Toxoplasma gondii TGGT1_268200 (RNA recognition motif-containing protein)

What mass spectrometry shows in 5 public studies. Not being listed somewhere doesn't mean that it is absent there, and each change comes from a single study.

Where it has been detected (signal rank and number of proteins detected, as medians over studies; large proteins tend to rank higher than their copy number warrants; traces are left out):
- tachyzoites: #240 of 4400 (3 studies, 230 to 300)
- cultured cells: #260 of 2600 (1 study)

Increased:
- Toxoplasma gondii infection vs uninfected [cultured human cells]: quantified only in infected (n=6)

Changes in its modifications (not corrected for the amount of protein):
- S124 phosphorylation (TGGT1_268200): RON13 knock-down vs parental ΔKu80 strain [extracellular RH ΔKu80 Toxoplasma gondii tachyzoites harvested from human foreskin fibroblast cultures]: 3.7-fold higher (n=4)